Title: Arabidopsis thaliana Berberine bridge enzyme-like 3 (FOX1)

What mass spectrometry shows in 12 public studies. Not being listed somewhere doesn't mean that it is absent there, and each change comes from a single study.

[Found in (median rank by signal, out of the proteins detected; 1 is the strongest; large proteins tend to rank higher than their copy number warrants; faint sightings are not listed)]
• root	rank 1600 of 7600 (3 studies, 1300 to 1700)
• seed	rank 2900 of 7800 (1 study)
• whole plant	rank 3500 of 7700 (2 studies, 3300 to 3800)

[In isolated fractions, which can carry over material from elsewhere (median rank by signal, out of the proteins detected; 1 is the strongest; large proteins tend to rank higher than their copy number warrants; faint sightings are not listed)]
• leaf, apoplastic fluid	rank 48 of 1300 (1 study)
• leaf apoplast, apoplastic fluid (Arabidopsis thaliana with Albugo laibachii)	rank 190 of 2000 (1 study)
• leaf apoplast, apoplastic fluid (Arabidopsis thaliana with Albugo candida)	rank 210 of 2000 (1 study)

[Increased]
• leaves of mature rosette of Arabidopsis thaliana | ciaf1-1 mutant vs wild type Col-0 | 1.6x (n=2)
• leaves of 28-day-old Arabidopsis thaliana plants | pNHP1 line vs wild type | quantified only in pNHP1 (n=3)
• leaves of 28-day-old Arabidopsis thaliana plants | pNHP2 line vs wild type | quantified only in pNHP2 (n=3)
• apoplastic fluid from leaves of Arabidopsis thaliana | Albugo candida Nc2 infection (10 days) vs uninfected | 13x (n=3)
• 12-day-old Arabidopsis thaliana seedlings | snap33-1 mutant vs wild type | 5x (n=3)

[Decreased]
• roots of Arabidopsis thaliana seedlings | G. diazotrophicus PAL5 volatiles (21 days) vs no volatiles | 3.5x (n=3)
• roots of 11-day-old Arabidopsis thaliana seedlings | 10 mM KNO3 vs 1 mM KNO3, in nlp7 mutant | 4.4x (n=4)
• roots of 11-day-old Arabidopsis thaliana seedlings | 10 mM KNO3 vs 1 mM KNO3, in anac mutant | 5.2x (n=3)
• Arabidopsis thaliana Col-0 plants | carbon starvation vs control with carbon | 1.9x (n=4)